**Cystinosin (Ctns), Mus musculus [P57757]**

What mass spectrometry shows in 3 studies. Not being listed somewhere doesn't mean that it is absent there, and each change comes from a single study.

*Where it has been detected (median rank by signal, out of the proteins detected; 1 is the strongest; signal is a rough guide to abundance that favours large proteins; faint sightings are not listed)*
hepatoma cells [no. 4900 of 8600 (1 study)]

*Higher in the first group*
Compound 27 Elovl1 inhibitor (7 days) vs vehicle [membrane fraction of bone marrow cells from INR leukemic mice co-cultured with bone marrow endothelial cells]: 1.6x (n=3)
IgE and IL-4 vs untreated [cultured primary mouse mast cells]: 2.3x (n=4)